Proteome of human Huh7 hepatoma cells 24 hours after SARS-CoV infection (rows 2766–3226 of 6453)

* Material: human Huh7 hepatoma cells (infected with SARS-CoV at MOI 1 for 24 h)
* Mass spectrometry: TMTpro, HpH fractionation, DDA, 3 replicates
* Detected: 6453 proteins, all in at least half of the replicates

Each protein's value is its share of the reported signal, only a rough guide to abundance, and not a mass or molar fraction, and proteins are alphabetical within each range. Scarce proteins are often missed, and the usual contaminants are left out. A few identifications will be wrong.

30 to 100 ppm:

| symbol | description |
| --- | --- |
| ABCB7 | Iron-sulfur clusters transporter ABCB7, mitochondrial |
| ABCC2 | ATP-binding cassette sub-family C member 2 |
| ABCC4 | ATP-binding cassette sub-family C member 4 |
| ABLIM1 | Actin-binding LIM protein 1 |
| ACAD10 | Acyl-CoA dehydrogenase family member 10 |
| ACOX3 | Peroxisomal acyl-coenzyme A oxidase 3 |
| ACSM2B | Acyl-coenzyme A synthetase ACSM2B, mitochondrial |
| ACTR10 | Actin-related protein 10 |
| ADGRG6 | Adhesion G-protein coupled receptor G6 |
| AGPAT1 | 1-acyl-sn-glycerol-3-phosphate acyltransferase alpha |
| AKAP8L | A-kinase anchor protein 8-like |
| ANAPC5 | Anaphase-promoting complex subunit 5 |
| ANKLE2 | Ankyrin repeat and LEM domain-containing protein 2 |
| ANKZF1 | tRNA endonuclease ANKZF1 |
| ANTXR2 | Anthrax toxin receptor 2 |
| APOL2 | Apolipoprotein L2 |
| ARAP1 | Arf-GAP with Rho-GAP domain, ANK repeat and PH domain-containing protein 1 |
| ARF5 | ADP-ribosylation factor 5 |
| ARIH1 | E3 ubiquitin-protein ligase ARIH1 |
| ARL3 | ADP-ribosylation factor-like protein 3 |
| ARPC5L | Actin-related protein 2/3 complex subunit 5-like protein |
| ARPIN | Arpin |
| ARSB | Arylsulfatase B |
| ATG7 | Ubiquitin-like modifier-activating enzyme ATG7 |
| ATOX1 | Copper transport protein ATOX1 |
| ATP6V0A2 | V-type proton ATPase 116 kDa subunit a 2 |
| ATP6V1D | V-type proton ATPase subunit D |
| ATP6V1G1 | V-type proton ATPase subunit G 1 |
| ATP7B | Copper-transporting ATPase 2 |
| ATRN | Attractin |
| AURKB | Aurora kinase B |
| B2M | Beta-2-microglobulin |
| BAG4 | BAG family molecular chaperone regulator 4 |
| BAIAP2 | BAR/IMD domain-containing adapter protein 2 |
| BAX | Apoptosis regulator BAX |
| BAZ1A | Bromodomain adjacent to zinc finger domain protein 1A |
| BCR | Breakpoint cluster region protein |
| BICD2 | Protein bicaudal D homolog 2 |
| BPNT2 | Golgi-resident adenosine 3',5'-bisphosphate 3'-phosphatase |
| BTAF1 | TATA-binding protein-associated factor 172 |
| BTF3L4 | Transcription factor BTF3 homolog 4 |
| C11orf54 | Ester hydrolase C11orf54 |
| C1orf52 | UPF0690 protein C1orf52 |
| C9orf78 | Splicing factor C9orf78 |
| CA4 | Carbonic anhydrase 4 |
| CADM4 | Cell adhesion molecule 4 |
| CASP7 | Caspase-7 |
| CCDC137 | Coiled-coil domain-containing protein 137 |
| CCDC88A | Girdin |
| CCNB1 | G2/mitotic-specific cyclin-B1 |
| CCZ1B | Vacuolar fusion protein CCZ1 homolog B |
| CD276 | CD276 antigen |
| CD38 | ADP-ribosyl cyclase/cyclic ADP-ribose hydrolase 1 |
| CD9 | CD9 antigen |
| CDC16 | Cell division cycle protein 16 homolog |
| CDC27 | Cell division cycle protein 27 homolog |
| CDC34 | Ubiquitin-conjugating enzyme E2 R1 |
| CDCA8 | Borealin |
| CDK4 | Cyclin-dependent kinase 4 |
| CDK5RAP1 | Mitochondrial tRNA methylthiotransferase CDK5RAP1 |
| CDK9 | Cyclin-dependent kinase 9 |
| CDKN2AIP | CDKN2A-interacting protein |
| CEACAM1 | Cell adhesion molecule CEACAM1 |
| CEBPA | CCAAT/enhancer-binding protein alpha |
| CERS6 | Ceramide synthase 6 |
| CERT1 | Ceramide transfer protein |
| CHD1 | Chromodomain-helicase-DNA-binding protein 1 |
| CHD2 | Chromodomain-helicase-DNA-binding protein 2 |
| CHDH | Choline dehydrogenase, mitochondrial |
| CHEK2 | Serine/threonine-protein kinase Chk2 |
| CHLSN | Protein cholesin |
| CHMP1B | Charged multivesicular body protein 1b |
| CHUK | Inhibitor of nuclear factor kappa-B kinase subunit alpha |
| CLDN6 | Claudin-6 |
| CLP1 | Polyribonucleotide 5'-hydroxyl-kinase Clp1 |
| CLPP | ATP-dependent Clp protease proteolytic subunit, mitochondrial |
| CNOT11 | CCR4-NOT transcription complex subunit 11 |
| CNOT9 | CCR4-NOT transcription complex subunit 9 |
| COA6 | Cytochrome c oxidase assembly factor 6 homolog |
| COBLL1 | Cordon-bleu protein-like 1 |
| COL5A2 | Collagen alpha-2(V) chain |
| COPG2 | Coatomer subunit gamma-2 |
| COPS7A | COP9 signalosome complex subunit 7a |
| CPPED1 | Serine/threonine-protein phosphatase CPPED1 |
| CRELD2 | Protein disulfide isomerase CRELD2 |
| CRK | Adapter molecule crk |
| CSTF2 | Cleavage stimulation factor subunit 2 |
| CSTF2T | Cleavage stimulation factor subunit 2 tau variant |
| CWF19L1 | CWF19-like protein 1 |
| DAD1 | Dolichyl-diphosphooligosaccharide--protein glycosyltransferase subunit DAD1 |
| DCPS | m7GpppX diphosphatase |
| DCTN4 | Dynactin subunit 4 |
| DDRGK1 | DDRGK domain-containing protein 1 |
| DHX33 | ATP-dependent RNA helicase DHX33 |
| DHX36 | ATP-dependent DNA/RNA helicase DHX36 |
| DNAJB12 | DnaJ homolog subfamily B member 12 |
| DNAJB4 | DnaJ homolog subfamily B member 4 |
| DNAJC16 | DnaJ homolog subfamily C member 16 |
| DNAJC5 | DnaJ homolog subfamily C member 5 |
| DNPEP | Aspartyl aminopeptidase |
| ECSIT | Evolutionarily conserved signaling intermediate in Toll pathway, mitochondrial |
| EED | Polycomb protein EED |
| EHBP1 | EH domain-binding protein 1 |
| EHMT1 | Histone-lysine N-methyltransferase EHMT1 |
| EIF3K | Eukaryotic translation initiation factor 3 subunit K |
| ELMO2 | Engulfment and cell motility protein 2 |
| ELP2 | Elongator complex protein 2 |
| EMC3 | ER membrane protein complex subunit 3 |
| EMC8 | ER membrane protein complex subunit 8 |
| EMG1 | Ribosomal RNA small subunit methyltransferase NEP1 |
| ENOPH1 | Enolase-phosphatase E1 |
| ENY2 | Transcription and mRNA export factor ENY2 |
| EPN1 | Epsin-1 |
| EPS8L3 | Epidermal growth factor receptor kinase substrate 8-like protein 3 |
| ERBIN | Erbin |
| ERG28 | Ergosterol biosynthetic protein 28 homolog |
| ERGIC2 | Endoplasmic reticulum-Golgi intermediate compartment protein 2 |
| ESD | S-formylglutathione hydrolase |
| EXOC3 | Exocyst complex component 3 |
| EXOC5 | Exocyst complex component 5 |
| EXOSC3 | Exosome complex component RRP40 |
| EXOSC4 | Exosome complex component RRP41 |
| FAHD2A | Oxaloacetate tautomerase FAHD2A, mitochondrial |
| FAM136A | Protein FAM136A |
| FBXO22 | F-box only protein 22 |
| FDX1 | Adrenodoxin, mitochondrial |
| FGFR4 | Fibroblast growth factor receptor 4 |
| FMNL2 | Formin-like protein 2 |
| FMR1 | Fragile X messenger ribonucleoprotein 1 |
| FOXK1 | Forkhead box protein K1 |
| FOXK2 | Forkhead box protein K2 |
| FTH1 | Ferritin heavy chain |
| GBA2 | Non-lysosomal glucosylceramidase |
| GCC1 | GRIP and coiled-coil domain-containing protein 1 |
| GDI1 | Rab GDP dissociation inhibitor alpha |
| GGA1 | ADP-ribosylation factor-binding protein GGA1 |
| GHDC | GH3 domain-containing protein |
| GINS3 | DNA replication complex GINS protein PSF3 |
| GIPC1 | PDZ domain-containing protein GIPC1 |
| GJA1 | Gap junction alpha-1 protein |
| GNAI3 | Guanine nucleotide-binding protein G(i) subunit alpha-3 |
| GNAQ | Guanine nucleotide-binding protein G(q) subunit alpha |
| GNL3L | Guanine nucleotide-binding protein-like 3-like protein |
| GOLGA1 | Golgin subfamily A member 1 |
| GOLM2 | Protein GOLM2 |
| GOSR2 | Golgi SNAP receptor complex member 2 |
| GPAT4 | Glycerol-3-phosphate acyltransferase 4 |
| GPATCH4 | G patch domain-containing protein 4 |
| GPD1L | Glycerol-3-phosphate dehydrogenase 1-like protein |
| GRN | Progranulin |
| GSTM1 | Glutathione S-transferase Mu 1 |
| GSTM3 | Glutathione S-transferase Mu 3 |
| GTF2B | Transcription initiation factor IIB |
| GTPBP3 | 5-taurinomethyluridine-[tRNA] synthase subunit GTPB3, mitochondrial |
| GYG1 | Glycogenin-1 |
| H2BC20P | Putative histone H2B type 2-C |
| HAL | Histidine ammonia-lyase |
| HEATR5A | HEAT repeat-containing protein 5A |
| HEBP2 | Heme-binding protein 2 |
| HIC2 | Hypermethylated in cancer 2 protein |
| HIRA | Protein HIRA |
| HMBS | Porphobilinogen deaminase |
| HMGCS2 | Hydroxymethylglutaryl-CoA synthase, mitochondrial |
| HMOX1 | Heme oxygenase 1 |
| HNF4A | Hepatocyte nuclear factor 4-alpha |
| HNRNPLL | Heterogeneous nuclear ribonucleoprotein L-like |
| HOOK3 | Protein Hook homolog 3 |
| HSCB | Iron-sulfur cluster co-chaperone protein HscB |
| HSPA13 | Heat shock 70 kDa protein 13 |
| HSPBP1 | Hsp70-binding protein 1 |
| IMP3 | U3 small nucleolar ribonucleoprotein protein IMP3 |
| IMP4 | U3 small nucleolar ribonucleoprotein protein IMP4 |
| IMPA2 | Inositol monophosphatase 2 |
| IMPDH1 | Inosine-5'-monophosphate dehydrogenase 1 |
| INSR | Insulin receptor |
| INTS13 | Integrator complex subunit 13 |
| INTS4 | Integrator complex subunit 4 |
| INTS6 | Integrator complex subunit 6 |
| ISG15 | Ubiquitin-like protein ISG15 |
| ISG20L2 | Interferon-stimulated 20 kDa exonuclease-like 2 |
| ISY1 | Pre-mRNA-splicing factor ISY1 homolog |
| JAK1 | Tyrosine-protein kinase JAK1 |
| JMJD6 | Bifunctional arginine demethylase and lysyl-hydroxylase JMJD6 |
| KDM6A | Lysine-specific demethylase 6A |
| KGD4 | Alpha-ketoglutarate dehydrogenase component 4 |
| KIDINS220 | Kinase D-interacting substrate of 220 kDa |
| KIF1C | Kinesin-like protein KIF1C |
| KIF22 | Kinesin-like protein KIF22 |
| KIF2C | Kinesin-like protein KIF2C |
| KIN | DNA/RNA-binding protein KIN17 |
| KLC4 | Kinesin light chain 4 |
| KNSTRN | Small kinetochore-associated protein |
| LAD1 | Ladinin-1 |
| LARP4B | La-related protein 4B |
| LEO1 | RNA polymerase-associated protein LEO1 |
| LLGL1 | Lethal(2) giant larvae protein homolog 1 |
| LMAN2L | VIP36-like protein |
| LPP | Lipoma-preferred partner |
| LRCH3 | DISP complex protein LRCH3 |
| LRRC1 | Leucine-rich repeat-containing protein 1 |
| LRRC8A | Volume-regulated anion channel subunit LRRC8A |
| LRRC8D | Volume-regulated anion channel subunit LRRC8D |
| LSM12 | Protein LSM12 |
| LSM14B | Protein LSM14 homolog B |
| LTV1 | Protein LTV1 homolog |
| LYPLA1 | Acyl-protein thioesterase 1 |
| LZIC | Protein LZIC |
| MAN1B1 | Endoplasmic reticulum mannosyl-oligosaccharide 1,2-alpha-mannosidase |
| MAP2K6 | Dual specificity mitogen-activated protein kinase kinase 6 |
| MAPK14 | Mitogen-activated protein kinase 14 |
| MAPK3 | Mitogen-activated protein kinase 3 |
| MAPRE2 | Microtubule-associated protein RP/EB family member 2 |
| MARS2 | Methionine--tRNA ligase, mitochondrial |
| MCEE | Methylmalonyl-CoA epimerase, mitochondrial |
| MED14 | Mediator of RNA polymerase II transcription subunit 14 |
| MED24 | Mediator of RNA polymerase II transcription subunit 24 |
| MEP1A | Meprin A subunit alpha |
| MET | Hepatocyte growth factor receptor |
| METTL13 | eEF1A lysine and N-terminal methyltransferase |
| METTL14 | N(6)-adenosine-methyltransferase non-catalytic subunit METTL14 |
| MGAT2 | Alpha-1,6-mannosyl-glycoprotein 2-beta-N-acetylglucosaminyltransferase |
| MGST2 | Microsomal glutathione S-transferase 2 |
| MICAL3 | [F-actin]-monooxygenase MICAL3 |
| MMP15 | Matrix metalloproteinase-15 |
| MPDZ | Multiple PDZ domain protein |
| MPZL1 | Myelin protein zero-like protein 1 |
| MRPL20 | Large ribosomal subunit protein bL20m |
| MRPL22 | Large ribosomal subunit protein uL22m |
| MRPL40 | Large ribosomal subunit protein mL40 |
| MRPL49 | Large ribosomal subunit protein mL49 |
| MRPS24 | Small ribosomal subunit protein uS3m |
| MRPS25 | Small ribosomal subunit protein mS25 |
| MRPS28 | Small ribosomal subunit protein bS1m |
| MRPS34 | Small ribosomal subunit protein mS34 |
| MSI1 | RNA-binding protein Musashi homolog 1 |
| MSTO1 | Protein misato homolog 1 |
| MTA3 | Metastasis-associated protein MTA3 |
| MTIF2 | Translation initiation factor IF-2, mitochondrial |
| MYCBP | c-Myc-binding protein |
| MYCBP2 | E3 ubiquitin-protein ligase MYCBP2 |
| MYO1E | Unconventional myosin-Ie |
| MYORG | Myogenesis-regulating glycosidase |
| NAE1 | NEDD8-activating enzyme E1 regulatory subunit |
| NAGK | N-acetyl-D-glucosamine kinase |
| NAPRT | Nicotinate phosphoribosyltransferase |
| NBEAL1 | Neurobeachin-like protein 1 |
| NBN | Nibrin |
| NDUFA13 | NADH dehydrogenase [ubiquinone] 1 alpha subcomplex subunit 13 |
| NDUFB3 | NADH dehydrogenase [ubiquinone] 1 beta subcomplex subunit 3 |
| NDUFB5 | NADH dehydrogenase [ubiquinone] 1 beta subcomplex subunit 5, mitochondrial |
| NDUFS8 | NADH dehydrogenase [ubiquinone] iron-sulfur protein 8, mitochondrial |
| NELFCD | Negative elongation factor C/D |
| NEMF | Ribosome quality control complex subunit NEMF |
| NF1 | Neurofibromin |
| NF2 | Merlin |
| NGDN | Neuroguidin |
| NHERF2 | Na(+)/H(+) exchange regulatory cofactor NHE-RF2 |
| NHLRC3 | NHL repeat-containing protein 3 |
| NHSL3 | NHS-like protein 3 |
| NIPSNAP3A | Protein NipSnap homolog 3A |
| NIT1 | Deaminated glutathione amidase |
| NMD3 | 60S ribosomal export protein NMD3 |
| NOL7 | U3 small nucleolar RNA-associated protein NOL7 |
| NOL8 | Nucleolar protein 8 |
| NOL9 | Polynucleotide 5'-hydroxyl-kinase NOL9 |
| NRBP1 | Nuclear receptor-binding protein |
| NSUN5 | 28S rRNA (cytosine-C(5))-methyltransferase |
| NT5DC3 | 5'-nucleotidase domain-containing protein 3 |
| NTPCR | Cancer-related nucleoside-triphosphatase |
| NUDCD1 | NudC domain-containing protein 1 |
| NUDT1 | Oxidized purine nucleoside triphosphate hydrolase |
| NUDT9 | ADP-ribose pyrophosphatase, mitochondrial |
| NUP42 | Nucleoporin NUP42 |
| ODR4 | Protein odr-4 homolog |
| OGA | Protein O-GlcNAcase |
| ORC3 | Origin recognition complex subunit 3 |
| OSTF1 | Osteoclast-stimulating factor 1 |
| OXNAD1 | Oxidoreductase NAD-binding domain-containing protein 1 |
| PAK1 | Serine/threonine-protein kinase PAK 1 |
| PAXBP1 | PAX3- and PAX7-binding protein 1 |
| PDCD4 | Programmed cell death protein 4 |
| PEX14 | Peroxisomal membrane protein PEX14 |
| PFDN1 | Prefoldin subunit 1 |
| PHAX | Phosphorylated adapter RNA export protein |
| PHF6 | PHD finger protein 6 |
| PHKB | Phosphorylase b kinase regulatory subunit beta |
| PHLDB2 | Pleckstrin homology-like domain family B member 2 |
| PI4K2B | Phosphatidylinositol 4-kinase type 2-beta |
| PI4KA | Phosphatidylinositol 4-kinase alpha |
| PI4KB | Phosphatidylinositol 4-kinase beta |
| PIH1D1 | PIH1 domain-containing protein 1 |
| PISD | Phosphatidylserine decarboxylase proenzyme, mitochondrial |
| PLBD1 | Phospholipase B-like 1 |
| PLCB1 | 1-phosphatidylinositol 4,5-bisphosphate phosphodiesterase beta-1 |
| PLCB3 | 1-phosphatidylinositol 4,5-bisphosphate phosphodiesterase beta-3 |
| PLS1 | Plastin-1 |
| PM20D2 | Xaa-Arg dipeptidase |
| PNKP | Bifunctional polynucleotide phosphatase/kinase |
| PNPO | Pyridoxine-5'-phosphate oxidase |
| PPIL2 | RING-type E3 ubiquitin-protein ligase PPIL2 |
| PPME1 | Protein phosphatase methylesterase 1 |
| PPP3CA | Protein phosphatase 3 catalytic subunit alpha |
| PPP4R3A | Serine/threonine-protein phosphatase 4 regulatory subunit 3A |
| PRIM1 | DNA primase small subunit |
| PROM1 | Prominin-1 |
| PRORP | Mitochondrial ribonuclease P catalytic subunit |
| PTCD1 | Pentatricopeptide repeat-containing protein 1, mitochondrial |
| PTDSS1 | Phosphatidylserine synthase 1 |
| PTK2 | Focal adhesion kinase 1 |
| PTPRK | Receptor-type tyrosine-protein phosphatase kappa |
| PTRH2 | Peptidyl-tRNA hydrolase 2, mitochondrial |
| QRICH1 | Transcriptional regulator QRICH1 |
| RAB32 | Ras-related protein Rab-32 |
| RAB5A | Ras-related protein Rab-5A |
| RAB9A | Ras-related protein Rab-9A |
| RABEP1 | Rab GTPase-binding effector protein 1 |
| RABGGTB | Geranylgeranyl transferase type-2 subunit beta |
| RAD18 | E3 ubiquitin-protein ligase RAD18 |
| RAD23A | UV excision repair protein RAD23 homolog A |
| RANBP3 | Ran-binding protein 3 |
| RAP1GDS1 | Rap1 GTPase-GDP dissociation stimulator 1 |
| RBBP6 | E3 ubiquitin-protein ligase RBBP6 |
| RBFOX2 | RNA binding protein fox-1 homolog 2 |
| RBPMS | RNA-binding protein with multiple splicing |
| RCC1L | RCC1-like G exchanging factor-like protein |
| RCL1 | RNA 3'-terminal phosphate cyclase-like protein |
| RCOR1 | REST corepressor 1 |
| RDH13 | Retinol dehydrogenase 13 |
| RDH14 | Retinol dehydrogenase 14 |
| RELA | Transcription factor p65 |
| REXO2 | Oligoribonuclease, mitochondrial |
| RHOG | Rho-related GTP-binding protein RhoG |
| RINT1 | RAD50-interacting protein 1 |
| RMND5A | E3 ubiquitin-protein transferase RMND5A |
| RNF114 | E3 ubiquitin-protein ligase RNF114 |
| ROMO1 | Reactive oxygen species modulator 1 |
| RPS26 | Small ribosomal subunit protein eS26 |
| RPS29 | Small ribosomal subunit protein uS14 |
| RRAGC | Ras-related GTP-binding protein C |
| RRP1 | Ribosomal RNA processing protein 1 homolog A |
| RRP7A | Ribosomal RNA-processing protein 7 homolog A |
| RSU1 | Ras suppressor protein 1 |
| RTN4IP1 | NAD(P)H oxidoreductase RTN4IP1, mitochondrial |
| S100A6 | Protein S100-A6 |
| SBF1 | Myotubularin-related protein 5 |
| SC5D | Lathosterol oxidase |
| SCAF8 | SR-related and CTD-associated factor 8 |
| SCFD2 | Sec1 family domain-containing protein 2 |
| SCO2 | Protein SCO2 homolog, mitochondrial |
| SDC2 | Syndecan-2 |
| SEC24B | Protein transport protein Sec24B |
| SEPHS2 | Selenide, water dikinase 2 |
| SETD2 | Histone-lysine N-methyltransferase SETD2 |
| SFSWAP | Splicing factor, suppressor of white-apricot homolog |
| SH3BGRL3 | SH3 domain-binding glutamic acid-rich-like protein 3 |
| SH3GLB1 | Endophilin-B1 |
| SHMT1 | Serine hydroxymethyltransferase, cytosolic |
| SIL1 | Nucleotide exchange factor SIL1 |
| SIRPA | Tyrosine-protein phosphatase non-receptor type substrate 1 |
| SLC20A2 | Sodium-dependent phosphate transporter 2 |
| SLC38A10 | Solute carrier family 38 member 10 |
| SLMAP | Sarcolemmal membrane-associated protein |
| SMN1 | Survival motor neuron protein |
| SMNDC1 | Survival of motor neuron-related-splicing factor 30 |
| SNRPC | U1 small nuclear ribonucleoprotein C |
| SNX9 | Sorting nexin-9 |
| SORBS1 | Sorbin and SH3 domain-containing protein 1 |
| SPAG5 | Sperm-associated antigen 5 |
| SPECC1L | Cytospin-A |
| SPEN | Msx2-interacting protein |
| SPOUT1 | 28S rRNA (uridine-N(3))-methyltransferase |
| SPRYD4 | SPRY domain-containing protein 4 |
| SPTLC3 | Serine palmitoyltransferase 3 |
| SPTY2D1 | Protein SPT2 homolog |
| SREBF2 | Sterol regulatory element-binding protein 2 |
| SSU72 | RNA polymerase II subunit A C-terminal domain phosphatase SSU72 |
| STAM | Signal transducing adapter molecule 1 |
| STAU2 | Double-stranded RNA-binding protein Staufen homolog 2 |
| STK26 | Serine/threonine-protein kinase 26 |
| STRIP1 | Striatin-interacting protein 1 |
| STX4 | Syntaxin-4 |
| STX6 | Syntaxin-6 |
| STXBP4 | Syntaxin-binding protein 4 |
| SULT1A1 | Sulfotransferase 1A1 |
| SULT2A1 | Sulfotransferase 2A1 |
| SURF6 | Surfeit locus protein 6 |
| SUZ12 | Polycomb protein SUZ12 |
| SWAP70 | Switch-associated protein 70 |
| SYVN1 | E3 ubiquitin-protein ligase synoviolin |
| TAF6 | Transcription initiation factor TFIID subunit 6 |
| TARBP2 | RISC-loading complex subunit TARBP2 |
| TBCD | Tubulin-specific chaperone D |
| TBL1XR1 | F-box-like/WD repeat-containing protein TBL1XR1 |
| TFB1M | Dimethyladenosine transferase 1, mitochondrial |
| TGFBI | Transforming growth factor-beta-induced protein ig-h3 |
| TGFBR2 | TGF-beta receptor type-2 |
| TIMM29 | Mitochondrial import inner membrane translocase subunit Tim29 |
| TIPRL | TIP41-like protein |
| TJP3 | Tight junction protein ZO-3 |
| TMA16 | Translation machinery-associated protein 16 |
| TMEM165 | Putative divalent cation/proton antiporter TMEM165 |
| TMEM201 | Transmembrane protein 201 |
| TMEM230 | Transmembrane protein 230 |
| TMEM38B | Trimeric intracellular cation channel type B |
| TMEM63A | Mechanosensitive cation channel TMEM63A |
| TMEM65 | Transmembrane protein 65 |
| TMEM70 | Transmembrane protein 70, mitochondrial |
| TMEM97 | Sigma intracellular receptor 2 |
| TMT1A | Thiol S-methyltransferase TMT1A |
| TNFAIP2 | Tumor necrosis factor alpha-induced protein 2 |
| TPMT | Thiopurine S-methyltransferase |
| TPP1 | Tripeptidyl-peptidase 1 |
| TRAPPC3 | Trafficking protein particle complex subunit 3 |
| TRMT1L | tRNA (guanine(27)-N(2))-dimethyltransferase |
| TRMT5 | tRNA (guanine(37)-N(1))-methyltransferase |
| TRUB1 | Pseudouridylate synthase TRUB1 |
| TSNAX | Translin-associated protein X |
| TTC13 | Tetratricopeptide repeat protein 13 |
| TUBB2A | Tubulin beta-2A chain |
| TUBB3 | Tubulin beta-3 chain |
| TUBB4A | Tubulin beta-4A chain |
| TVP23B | Golgi apparatus membrane protein TVP23 homolog B |
| TXNRD2 | Thioredoxin reductase 2, mitochondrial |
| UACA | Uveal autoantigen with coiled-coil domains and ankyrin repeats |
| UAP1L1 | UDP-N-acetylhexosamine pyrophosphorylase-like protein 1 |
| UBE2D2 | Ubiquitin-conjugating enzyme E2 D2 |
| UBE2E1 | Ubiquitin-conjugating enzyme E2 E1 |
| UBE2J1 | Ubiquitin-conjugating enzyme E2 J1 |
| UBE3C | Ubiquitin-protein ligase E3C |
| UBE4A | Ubiquitin conjugation factor E4 A |
| UBQLN2 | Ubiquilin-2 |
| UFC1 | Ubiquitin-fold modifier-conjugating enzyme 1 |
| UFM1 | Ubiquitin-fold modifier 1 |
| UPF2 | Regulator of nonsense transcripts 2 |
| UQCC2 | Ubiquinol-cytochrome c reductase complex assembly factor 2 |
| USP19 | Ubiquitin carboxyl-terminal hydrolase 19 |
| USP47 | Ubiquitin carboxyl-terminal hydrolase 47 |
| VASN | Vasorin |
| VCPIP1 | Deubiquitinating protein VCPIP1 |
| VKORC1L1 | Vitamin K epoxide reductase complex subunit 1-like protein 1 |
| VPS13A | Intermembrane lipid transfer protein VPS13A |
| VPS18 | Vacuolar protein sorting-associated protein 18 homolog |
| VPS28 | Vacuolar protein sorting-associated protein 28 homolog |
| VPS33B | Vacuolar protein sorting-associated protein 33B |
| VTA1 | Vacuolar protein sorting-associated protein VTA1 homolog |
| WAC | WW domain-containing adapter protein with coiled-coil |
| WAPL | Wings apart-like protein homolog |
| WDR74 | WD repeat-containing protein 74 |
| WIPF2 | WAS/WASL-interacting protein family member 2 |
| XPO4 | Exportin-4 |
| XYLB | Xylulose kinase |
| YAP1 | Transcriptional coactivator YAP1 |
| YTHDF2 | YTH domain-containing family protein 2 |
| YY1 | Transcriptional repressor protein YY1 |
| ZC3H4 | Zinc finger CCCH domain-containing protein 4 |
| ZC3H7B | Zinc finger CCCH domain-containing protein 7B |
| ZCCHC3 | Zinc finger CCHC domain-containing protein 3 |
| ZMYM2 | Zinc finger MYM-type protein 2 |
| ZNF281 | Zinc finger protein 281 |
| ZPR1 | Zinc finger protein ZPR1 |
| ZRANB2 | Zinc finger Ran-binding domain-containing protein 2 |